Ubiquitin carboxyl-terminal hydrolase 51 (USP51), Homo sapiens

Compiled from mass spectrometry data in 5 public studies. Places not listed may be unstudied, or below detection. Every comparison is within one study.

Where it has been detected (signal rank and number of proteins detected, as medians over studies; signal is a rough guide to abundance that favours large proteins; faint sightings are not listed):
- mesenchymal stem cells	rank 3700 of 6300 (1 study)

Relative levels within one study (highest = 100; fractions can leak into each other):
- BE-13 cells 100, PEER cells 90, NALM-16 cells 60, COG-LL-394h cells 58, down to ALL-PO cells 9

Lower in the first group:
- H9 human embryonic stem cells differentiating into induced neurons by NGN2 induction | day 4 vs day 0 of neuronal differentiation | 1.4× (n=2)
- H9 human embryonic stem cells differentiating into induced neurons by NGN2 induction | day 6 vs day 0 of neuronal differentiation | 2.4× (n=2)
- H9 human embryonic stem cells differentiating into induced neurons by NGN2 induction | day 8 vs day 0 of neuronal differentiation | 3.2× (n=2)
- H9 human embryonic stem cells differentiating into induced neurons by NGN2 induction | day 10 vs day 0 of neuronal differentiation | 3.9× (n=2)
- H9 human embryonic stem cells differentiating into induced neurons by NGN2 induction | day 12 vs day 0 of neuronal differentiation | 6.1× (n=2)

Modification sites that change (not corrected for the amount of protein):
- S356 phosphorylation (Q70EK9): human cardiac myocytes (HCM) in culture | 10% serum (10 min) vs untreated | 1.6× higher (n=4)
- S356 phosphorylation (Q70EK9): human ML-1 cells | 10% serum (10 min) vs untreated | 2.6× higher (n=4)
- S95 phosphorylation (Q70EK9): human NCI-H358 lung cancer cells | MRTX1257 (72 h) vs DMSO | 2× higher (n=4)